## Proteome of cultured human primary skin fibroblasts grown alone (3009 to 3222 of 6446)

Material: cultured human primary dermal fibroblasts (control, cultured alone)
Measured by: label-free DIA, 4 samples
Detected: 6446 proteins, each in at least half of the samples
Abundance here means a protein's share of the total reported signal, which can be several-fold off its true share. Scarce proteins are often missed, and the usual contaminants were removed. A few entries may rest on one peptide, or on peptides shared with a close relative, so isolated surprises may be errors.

Nucleoporin SEH1 (SEH1L) [Q96EE3]: 40 ppm; Translational activator of cytochrome c oxidase 1 (TACO1) [Q9BSH4]: 40 ppm; Exocyst complex component 1 (EXOC1) [Q9NV70]: 40 ppm; Deoxyribonuclease-2-alpha (DNASE2) [O00115]: 40 ppm; Lipopolysaccharide-induced tumor necrosis factor-alpha factor (LITAF) [Q99732]: 40 ppm; Integral membrane protein 2C (ITM2C) [Q9NQX7]: 40 ppm; Acyl-protein thioesterase 1 (LYPLA1) [O75608]: 40 ppm; Methyl-CpG-binding domain protein 2 (MBD2) [Q9UBB5]: 40 ppm; Nucleolar protein 14 (NOP14) [P78316]: 40 ppm; Natural resistance-associated macrophage protein 2 (SLC11A2) [P49281]: 40 ppm; N-alpha-acetyltransferase 10 (NAA10) [P41227]: 40 ppm; Nucleoside diphosphate kinase 3 (NME3) [Q13232]: 40 ppm; Serine/threonine-protein kinase WNK1 (WNK1) [Q9H4A3]: 40 ppm; Actin-binding protein WASF2 (WASF2) [Q9Y6W5]: 40 ppm; Geranylgeranyl transferase type-2 subunit alpha (RABGGTA) [Q92696]: 40 ppm; DNA-directed RNA polymerases I, II, and III subunit RPABC3 (POLR2H) [P52434]: 40 ppm; BET1 homolog (BET1) [O15155]: 40 ppm; Tensin-2 (TNS2) [Q63HR2]: 40 ppm; Transmembrane protein 115 (TMEM115) [Q12893]: 40 ppm; ATP-dependent DNA/RNA helicase DHX36 (DHX36) [Q9H2U1]: 40 ppm; Nucleobindin-1 (NUCB1) [Q02818]: 40 ppm.
ATP-dependent RNA helicase DDX3Y (DDX3Y) [O15523]: 40 ppm; CAP-Gly domain-containing linker protein 1 (CLIP1) [P30622]: 40 ppm; TRAF2 and NCK-interacting protein kinase (TNIK) [Q9UKE5]: 40 ppm; Gamma-secretase subunit APH-1B (APH1B) [Q8WW43]: 40 ppm; Guanine nucleotide-binding protein subunit beta-4 (GNB4) [Q9HAV0]: 40 ppm; Solute carrier family 15 member 4 (SLC15A4) [Q8N697]: 40 ppm; Oxysterol-binding protein-related protein 3 (OSBPL3) [Q9H4L5]: 40 ppm; Corrinoid adenosyltransferase MMAB (MMAB) [Q96EY8]: 39 ppm; Protein PAT1 homolog 1 (PATL1) [Q86TB9]: 39 ppm; Cadherin-2 (CDH2) [P19022]: 39 ppm; E3 ubiquitin-protein ligase RNF149 (RNF149) [Q8NC42]: 39 ppm; Tax1-binding protein 1 (TAX1BP1) [Q86VP1]: 39 ppm; Ras GTPase-activating-like protein IQGAP3 (IQGAP3) [Q86VI3]: 39 ppm; Selenocysteine-specific elongation factor (EEFSEC) [P57772]: 39 ppm; Serine incorporator 3 (SERINC3) [Q13530]: 39 ppm; Sterile alpha motif domain-containing protein 9 (SAMD9) [Q5K651]: 39 ppm; tRNA (adenine(58)-N(1))-methyltransferase catalytic subunit TRMT61A (TRMT61A) [Q96FX7]: 39 ppm; SWI/SNF-related matrix-associated actin-dependent regulator of chromatin subfamily D member 2 (SMARCD2) [Q92925]: 39 ppm; Paired amphipathic helix protein Sin3a (SIN3A) [Q96ST3]: 39 ppm; BolA-like protein 2 (BOLA2) [Q9H3K6]: 39 ppm; N-acetylglucosamine-6-phosphate deacetylase (AMDHD2) [Q9Y303]: 39 ppm.
Protein OS-9 (OS9) [Q13438]: 39 ppm; N-alpha-acetyltransferase 35, NatC auxiliary subunit (NAA35) [Q5VZE5]: 39 ppm; Epsilon-sarcoglycan (SGCE) [O43556]: 39 ppm; Large ribosomal subunit protein mL44 (MRPL44) [Q9H9J2]: 39 ppm; Cytochrome P450 1B1 (CYP1B1) [Q16678]: 39 ppm; Serine/threonine-protein phosphatase 2A 56 kDa regulatory subunit alpha isoform (PPP2R5A) [Q15172]: 39 ppm; Leucine--tRNA ligase, mitochondrial (LARS2) [Q15031]: 39 ppm; Craniofacial development protein 1 (CFDP1) [Q9UEE9]: 39 ppm; Adaptin ear-binding coat-associated protein 1 (NECAP1) [Q8NC96]: 39 ppm; Ectopic P granules protein 5 homolog (EPG5) [Q9HCE0]: 39 ppm; Syntaxin-18 (STX18) [Q9P2W9]: 39 ppm; Lysine-specific histone demethylase 1A (KDM1A) [O60341]: 39 ppm; Ras GTPase-activating protein 3 (RASA3) [Q14644]: 39 ppm; Plasma membrane ascorbate-dependent reductase CYBRD1 (CYBRD1) [Q53TN4]: 39 ppm; Triple functional domain protein (TRIO) [O75962]: 39 ppm; Trans-3-hydroxy-L-proline dehydratase (L3HYPDH) [Q96EM0]: 39 ppm; Calpain-5 (CAPN5) [O15484]: 39 ppm; Large ribosomal subunit protein bL33m (MRPL33) [O75394]: 39 ppm; Proliferation marker protein Ki-67 (MKI67) [P46013]: 39 ppm; Cdc42 effector protein 3 (CDC42EP3) [Q9UKI2]: 39 ppm; Semaphorin-6D (SEMA6D) [Q8NFY4]: 39 ppm.
H/ACA ribonucleoprotein complex subunit 2 (NHP2) [Q9NX24]: 39 ppm; TNFAIP3-interacting protein 1 (TNIP1) [Q15025]: 39 ppm; Leucine-rich repeat flightless-interacting protein 2 (LRRFIP2) [Q9Y608]: 39 ppm; Nonsense-mediated mRNA decay factor SMG9 (SMG9) [Q9H0W8]: 39 ppm; Acyl-CoA synthetase short-chain family member 3, mitochondrial (ACSS3) [Q9H6R3]: 39 ppm; E3 ubiquitin-protein ligase TRIM21 (TRIM21) [P19474]: 39 ppm; Butyrophilin subfamily 3 member A3 (BTN3A3) [O00478]: 39 ppm; Ras-related protein Rab-27A (RAB27A) [P51159]: 39 ppm; (Bos taurus) similar to fibulin-1 C isoform 1 (ENSEMBL:ENSBTAP00000016046): 39 ppm; Gamma-tubulin complex component 2 (TUBGCP2) [Q9BSJ2]: 39 ppm; Eukaryotic translation initiation factor 4E type 2 (EIF4E2) [O60573]: 39 ppm; CTTNBP2 N-terminal-like protein (CTTNBP2NL) [Q9P2B4]: 39 ppm; Tyrosine-protein phosphatase non-receptor type 12 (PTPN12) [Q05209]: 38 ppm; Small ribosomal subunit protein mS37 (CHCHD1) [Q96BP2]: 38 ppm; MICOS complex subunit MIC19 (CHCHD3) [Q9NX63]: 38 ppm; Threonine--tRNA ligase, mitochondrial (TARS2) [Q9BW92]: 38 ppm; WD repeat-containing protein 55 (WDR55) [Q9H6Y2]: 38 ppm; Sorting nexin-18 (SNX18) [Q96RF0]: 38 ppm; Peptidyl-prolyl cis-trans isomerase H (PPIH) [O43447]: 38 ppm; Probable ATP-dependent RNA helicase DDX10 (DDX10) [Q13206]: 38 ppm; FAD-dependent oxidoreductase domain-containing protein 1 (FOXRED1) [Q96CU9]: 38 ppm.
Ragulator complex protein LAMTOR3 (LAMTOR3) [Q9UHA4]: 38 ppm; Golgi to ER traffic protein 4 homolog (GET4) [Q7L5D6]: 38 ppm; WD repeat domain phosphoinositide-interacting protein 4 (WDR45) [Q9Y484]: 38 ppm; Small ribosomal subunit protein bS6m (MRPS6) [P82932]: 38 ppm; Serine/threonine-protein phosphatase 6 regulatory subunit 3 (PPP6R3) [Q5H9R7]: 38 ppm; Pseudouridylate synthase 1 homolog (PUS1) [Q9Y606]: 38 ppm; L-aminoadipate-semialdehyde dehydrogenase-phosphopantetheinyl transferase (AASDHPPT) [Q9NRN7]: 38 ppm; Rap1 GTPase-GDP dissociation stimulator 1 (RAP1GDS1) [P52306]: 38 ppm; Runt-related transcription factor 1 (RUNX1) [Q01196]: 38 ppm; Enhancer of mRNA-decapping protein 3 (EDC3) [Q96F86]: 38 ppm; Glutathione peroxidase 7 (GPX7) [Q96SL4]: 38 ppm; Zinc finger CCCH domain-containing protein 4 (ZC3H4) [Q9UPT8]: 38 ppm; Glutathione S-transferase Mu 1 (GSTM1) [P09488]: 38 ppm; Kinesin-like protein KIF23 (KIF23) [Q02241]: 38 ppm; ATP-dependent RNA helicase DDX50 (DDX50) [Q9BQ39]: 38 ppm; Protein FAM162A (FAM162A) [Q96A26]: 38 ppm; Kelch-like protein 22 (KLHL22) [Q53GT1]: 38 ppm; UAP56-interacting factor (FYTTD1) [Q96QD9]: 38 ppm; Replication protein A 32 kDa subunit (RPA2) [P15927]: 38 ppm; Dynein light chain roadblock-type 1 (DYNLRB1) [Q9NP97]: 38 ppm; Cyclin-dependent kinase 2 (CDK2) [P24941]: 38 ppm.
Transmembrane protein 70, mitochondrial (TMEM70) [Q9BUB7]: 38 ppm; Protein spinster homolog 1 (SPNS1) [Q9H2V7]: 38 ppm; Torsin-1B (TOR1B) [O14657]: 38 ppm; Phosphatidylinositol 4-phosphate 3-kinase C2 domain-containing subunit alpha (PIK3C2A) [O00443]: 38 ppm; Acetoacetyl-CoA synthetase (AACS) [Q86V21]: 38 ppm; DnaJ homolog subfamily C member 2 (DNAJC2) [Q99543]: 38 ppm; sn-1-specific diacylglycerol lipase ABHD11 (ABHD11) [Q8NFV4]: 38 ppm; Anthrax toxin receptor 2 (ANTXR2) [P58335]: 38 ppm; Cleavage stimulation factor subunit 1 (CSTF1) [Q05048]: 38 ppm; Perilipin-4 (PLIN4) [Q96Q06]: 38 ppm; Pseudokinase FAM20A (FAM20A) [Q96MK3]: 38 ppm; tRNA (guanine-N(7)-)-methyltransferase (METTL1) [Q9UBP6]: 38 ppm; tRNA (guanine(10)-N(2))-methyltransferase TRMT11 (TRMT11) [Q7Z4G4]: 38 ppm; Replication factor C subunit 2 (RFC2) [P35250]: 38 ppm; Ubiquitin carboxyl-terminal hydrolase 15 (USP15) [Q9Y4E8]: 38 ppm; Histone H2A type 1-B/E (H2AC4/H2AC25) [P04908]: 38 ppm; FK506-binding protein 15 (FKBP15) [Q5T1M5]: 38 ppm; Recombining binding protein suppressor of hairless (RBPJ) [Q06330]: 38 ppm; Synaptosomal-associated protein 23 (SNAP23) [O00161]: 38 ppm; Metalloproteinase inhibitor 2 (TIMP2) [P16035]: 37 ppm; WD repeat-containing protein 26 (WDR26) [Q9H7D7]: 37 ppm.
ATP-dependent RNA helicase DDX24 (DDX24) [Q9GZR7]: 37 ppm; Heme-binding protein 2 (HEBP2) [Q9Y5Z4]: 37 ppm; Transmembrane protein 263 (TMEM263) [Q8WUH6]: 37 ppm; Myeloid differentiation primary response protein MyD88 (MYD88) [Q99836]: 37 ppm; Tyrosine-protein phosphatase non-receptor type 23 (PTPN23) [Q9H3S7]: 37 ppm; Ankyrin repeat domain-containing protein 13A (ANKRD13A) [Q8IZ07]: 37 ppm; Methylthioribose-1-phosphate isomerase (MRI1) [Q9BV20]: 37 ppm; RNA transcription, translation and transport factor protein (RTRAF) [Q9Y224]: 37 ppm; Serine/threonine-protein kinase 4 (STK4) [Q13043]: 37 ppm; Fos-related antigen 2 (FOSL2) [P15408]: 37 ppm; Cdc42-interacting protein 4 (TRIP10) [Q15642]: 37 ppm; Rac GTPase-activating protein 1 (RACGAP1) [Q9H0H5]: 37 ppm; Pogo transposable element with ZNF domain (POGZ) [Q7Z3K3]: 37 ppm; Rab GTPase-activating protein 1 (RABGAP1) [Q9Y3P9]: 37 ppm; Neurofibromin (NF1) [P21359]: 37 ppm; Vacuolar protein sorting-associated protein 26C (VPS26C) [O14972]: 37 ppm; Protein ELYS (AHCTF1) [Q8WYP5]: 37 ppm; Nucleoporin Nup43 (NUP43) [Q8NFH3]: 37 ppm; Lysosomal alpha-glucosidase (GAA) [P10253]: 37 ppm; Metallothionein-2 (MT2A) [P02795]: 37 ppm; High affinity copper uptake protein 1 (SLC31A1) [O15431]: 37 ppm.
Eukaryotic translation initiation factor 2D (EIF2D) [P41214]: 37 ppm; Oxaloacetate tautomerase FAHD2B, mitochondrial (FAHD2B) [Q6P2I3]: 37 ppm; Cyclin-dependent kinase 6 (CDK6) [Q00534]: 37 ppm; Acyl-CoA (8-3)-desaturase (FADS1) [O60427]: 37 ppm; Isocitrate dehydrogenase [NAD] subunit gamma, mitochondrial (IDH3G) [P51553]: 37 ppm; Focadhesin (FOCAD) [Q5VW36]: 37 ppm; Tubulin-specific chaperone E (TBCE) [Q15813]: 37 ppm; Cysteine protease ATG4B (ATG4B) [Q9Y4P1]: 37 ppm; Charged multivesicular body protein 6 (CHMP6) [Q96FZ7]: 37 ppm; V-type proton ATPase 116 kDa subunit a 2 (ATP6V0A2) [Q9Y487]: 37 ppm; F-box-like/WD repeat-containing protein TBL1XR1 (TBL1XR1) [Q9BZK7]: 37 ppm; Diacylglycerol kinase alpha (DGKA) [P23743]: 37 ppm; Zinc finger protein 609 (ZNF609) [O15014]: 37 ppm; Patatin-like phospholipase domain-containing protein 6 (PNPLA6) [Q8IY17]: 37 ppm; Cytosolic Fe-S cluster assembly factor NUBP1 (NUBP1) [P53384]: 37 ppm; Motile sperm domain-containing protein 2 (MOSPD2) [Q8NHP6]: 37 ppm; SRSF protein kinase 2 (SRPK2) [P78362]: 37 ppm; RNA polymerase II-associated protein 3 (RPAP3) [Q9H6T3]: 37 ppm; SH2 domain-containing protein 4A (SH2D4A) [Q9H788]: 37 ppm; (Bos taurus) 55 kDa protein (ENSEMBL:ENSBTAP00000018574): 37 ppm; Serine/threonine-protein kinase TAO3 (TAOK3) [Q9H2K8]: 37 ppm.
ER membrane protein complex subunit 4 (EMC4) [Q5J8M3]: 37 ppm; Carbohydrate sulfotransferase 3 (CHST3) [Q7LGC8]: 37 ppm; Shiftless antiviral inhibitor of ribosomal frameshifting protein (SHFL) [Q9NUL5]: 37 ppm; MMS19 nucleotide excision repair protein homolog (MMS19) [Q96T76]: 37 ppm; Lysophosphatidylcholine acyltransferase 2 (LPCAT2) [Q7L5N7]: 37 ppm; Pre-mRNA-splicing factor RBM22 (RBM22) [Q9NW64]: 37 ppm; BolA-like protein 3 (BOLA3) [Q53S33]: 37 ppm; Sister chromatid cohesion protein PDS5 homolog A (PDS5A) [Q29RF7]: 36 ppm; Proteasome assembly chaperone 3 (PSMG3) [Q9BT73]: 36 ppm; Protein LSM14 homolog A (LSM14A) [Q8ND56]: 36 ppm; Leucine carboxyl methyltransferase 1 (LCMT1) [Q9UIC8]: 36 ppm; UDP-glucose:glycoprotein glucosyltransferase 2 (UGGT2) [Q9NYU1]: 36 ppm; Small ribosomal subunit protein mS26 (MRPS26) [Q9BYN8]: 36 ppm; Nicotinate phosphoribosyltransferase (NAPRT) [Q6XQN6]: 36 ppm; Mannose-P-dolichol utilization defect 1 protein (MPDU1) [O75352]: 36 ppm; EPM2A-interacting protein 1 (EPM2AIP1) [Q7L775]: 36 ppm; Echinoderm microtubule-associated protein-like 1 (EML1) [O00423]: 36 ppm; Interleukin-1 receptor-associated kinase 4 (IRAK4) [Q9NWZ3]: 36 ppm; Serine/threonine-protein kinase A-Raf (ARAF) [P10398]: 36 ppm; Activating signal cointegrator 1 complex subunit 2 (ASCC2) [Q9H1I8]: 36 ppm; Abnormal spindle-like microcephaly-associated protein (ASPM) [Q8IZT6]: 36 ppm.
Lysosomal dipeptide transporter MFSD1 (MFSD1) [Q9H3U5]: 36 ppm; EKC/KEOPS complex subunit TP53RK (TP53RK) [Q96S44]: 36 ppm; Serine/threonine-protein kinase TBK1 (TBK1) [Q9UHD2]: 36 ppm; [F-actin]-monooxygenase MICAL2 (MICAL2) [O94851]: 36 ppm; SAP30-binding protein (SAP30BP) [Q9UHR5]: 36 ppm; Bifunctional arginine demethylase and lysyl-hydroxylase JMJD6 (JMJD6) [Q6NYC1]: 36 ppm; Amyloid beta precursor like protein 2 (APLP2) [Q06481]: 36 ppm; 17S U2 SnRNP complex component HTATSF1 (HTATSF1) [O43719]: 36 ppm; Membrane-associated guanylate kinase, WW and PDZ domain-containing protein 1 (MAGI1) [Q96QZ7]: 36 ppm; DnaJ homolog subfamily C member 9 (DNAJC9) [Q8WXX5]: 36 ppm; Huntingtin-interacting protein 1 (HIP1) [O00291]: 36 ppm; Peptide chain release factor 1, mitochondrial (MTRF1) [O75570]: 36 ppm; Cullin-4A (CUL4A) [Q13619]: 36 ppm; Ephrin type-B receptor 2 (EPHB2) [P29323]: 36 ppm; Exosome complex component MTR3 (EXOSC6) [Q5RKV6]: 36 ppm; Cell division cycle protein 23 homolog (CDC23) [Q9UJX2]: 36 ppm; Large ribosomal subunit protein mL51 (MRPL51) [Q4U2R6]: 36 ppm; Golgin subfamily A member 2 (GOLGA2) [Q08379]: 36 ppm; Pseudouridylate synthase RPUSD2 (RPUSD2) [Q8IZ73]: 36 ppm; Kanadaptin (SLC4A1AP) [Q9BWU0]: 36 ppm; Receptor-type tyrosine-protein phosphatase S (PTPRS) [Q13332]: 36 ppm.
ELMO domain-containing protein 2 (ELMOD2) [Q8IZ81]: 36 ppm; Protein O-mannose kinase (POMK) [Q9H5K3]: 36 ppm; U3 small nucleolar RNA-associated protein 4 homolog (UTP4) [Q969X6]: 36 ppm; Cystatin-C (CST3) [P01034]: 36 ppm.